RNA helicase (LOC100817948) in Glycine max

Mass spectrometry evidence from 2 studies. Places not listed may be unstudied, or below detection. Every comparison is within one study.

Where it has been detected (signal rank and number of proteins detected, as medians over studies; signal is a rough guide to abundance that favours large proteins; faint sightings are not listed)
radicle; #570 of 3100 (1 study)
miso (microbial community with Glycine max); #460 of 1200 (1 study)
tofu; #730 of 1300 (1 study)
tempeh (microbial community with Glycine max); #710 of 1100 (1 study)